Cavia porcellus ITGA3 Integrin_alpha2 domain-containing protein [H0V174]

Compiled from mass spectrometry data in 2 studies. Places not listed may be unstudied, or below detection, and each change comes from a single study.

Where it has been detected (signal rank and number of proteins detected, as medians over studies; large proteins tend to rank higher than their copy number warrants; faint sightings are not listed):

choroid  rank 940 of 6700 (1 study)
sclera  rank 3600 of 6100 (1 study)

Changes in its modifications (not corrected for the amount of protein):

S1039 phosphorylation (XP_005002448.1): left ventricle free wall of guinea pig hearts | aortic constriction plus isoproterenol heart failure vs sham control | 1.4x higher (n=4)
S1039 phosphorylation (XP_005002448.1): left ventricle free wall of guinea pig hearts | SB p38 inhibitor treatment vs no inhibitor, both in aortic constriction plus isoproterenol heart failure | 1.5x lower (n=4)